# Klf10 Krueppel-like factor 10 in Mus musculus

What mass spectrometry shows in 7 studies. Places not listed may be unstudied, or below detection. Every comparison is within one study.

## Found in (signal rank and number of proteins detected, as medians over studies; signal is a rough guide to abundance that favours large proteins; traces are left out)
- spinal cord stem cell cultures [#2000 of 7700 (1 study)]
- testis [#4800 of 8400 (1 study)]

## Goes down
- mouse embryonic fibroblasts with non-phosphorylatable eIF2α (S51A, A/A); 200 nM halofuginone (5 h) vs untreated, in eIF2α A/A cells: 2.5-fold (n=2)

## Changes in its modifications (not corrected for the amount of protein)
- S205 phosphorylation (O89091): ULK1/ULK2 double knockout mouse embryonic fibroblasts; HBSS starvation (1 h) vs fed DMEM, in ULK1-re-expressing cells: 3-fold lower (n=5)
- S205 phosphorylation (UID36157): mouse IB10 embryonic stem cells; 1 Gy X-rays vs unirradiated, 4 h after irradiation: 1.8-fold lower (n=6)
- S248 phosphorylation (O89091): mouse Ba/F3 pro-B cells expressing JAK2; JAK2 V617F vs wild-type JAK2, both untreated: 1.5-fold higher (n=4)
- S248 phosphorylation (O89091): mouse Ba/F3 pro-B cells expressing JAK2; EPO vs untreated, wild-type JAK2: 5.3-fold higher (n=4)
- S248 phosphorylation (O89091): mouse Ba/F3 pro-B cells expressing JAK2; ruxolitinib and EPO vs EPO alone, wild-type JAK2: 3.5-fold lower (n=4)
- S248 phosphorylation (O89091): ULK1/ULK2 double knockout mouse embryonic fibroblasts; HBSS starvation (1 h) vs fed DMEM, in ULK1-re-expressing cells: 3.9-fold lower (n=5)
- S248 phosphorylation (O89091): Erk1-knockout, Erk2-null mouse embryonic stem cells expressing analogue-sensitive Erk2 Q103A and inducible cRAF-ErT2; 4OHT induction of cRAF-ErT2 (2 h) vs non-induced, both with DMSO: 1.9-fold higher (n=3)
- S248 phosphorylation (O89091): Erk1-knockout, Erk2-null mouse embryonic stem cells expressing analogue-sensitive Erk2 Q103A and inducible cRAF-ErT2; 1-NM-PP1 vs DMSO pretreatment, both with 4OHT induction: 2.8-fold lower (n=3)
- S248 phosphorylation (UID36158): mouse IB10 embryonic stem cells; 1 Gy X-rays vs unirradiated, 5 min after irradiation: 1.7-fold lower (n=6)
- S248 phosphorylation (UID36158): mouse IB10 embryonic stem cells; 1 Gy X-rays vs unirradiated, 4 h after irradiation: 1.7-fold lower (n=6)